Sporulation domain protein (ZMO0844) in Zymomonas mobilis

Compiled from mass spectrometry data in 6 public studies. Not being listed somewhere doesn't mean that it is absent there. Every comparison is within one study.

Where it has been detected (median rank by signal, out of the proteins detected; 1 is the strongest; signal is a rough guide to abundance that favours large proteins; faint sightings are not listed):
• cultured cells — #270 of 1500 (6 studies, 160 to 300)

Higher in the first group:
• cellobiose-adapted growth vs glucose growth — extracellular fraction (culture supernatant) of Zymomonas mobilis ZM4 expressing Caulobacter crescentus glycosyl hydrolase GH3 — 2.7x (n=3)
• sucrose-adapted growth vs glucose growth — extracellular fraction (culture supernatant) of Zymomonas mobilis ZM4 expressing Caulobacter crescentus glycosyl hydrolase GH3 — 1.7x (n=3)
• aerobic vs anaerobic growth, rich medium, stationary phase — Zymomonas mobilis ZM4 cells grown in rich medium with glucose — 1.5x (n=3)

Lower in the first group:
• 100% hydrolysate vs minimal medium — Zymomonas mobilis ZM4 cultures grown anaerobically — 1.7x (n=3)